Title: Trafficking protein particle complex subunit (PF3D7_1405200) in Plasmodium falciparum

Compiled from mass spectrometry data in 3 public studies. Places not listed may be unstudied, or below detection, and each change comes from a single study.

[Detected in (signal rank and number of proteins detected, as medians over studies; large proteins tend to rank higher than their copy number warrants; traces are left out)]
gametocytes	no. 2000 of 4300 (1 study)
cultured cells	no. 2300 of 3800 (2 studies, 2000 to 2500)
asexual blood stage (Plasmodium falciparum with Homo sapiens)	no. 4000 of 5900 (1 study)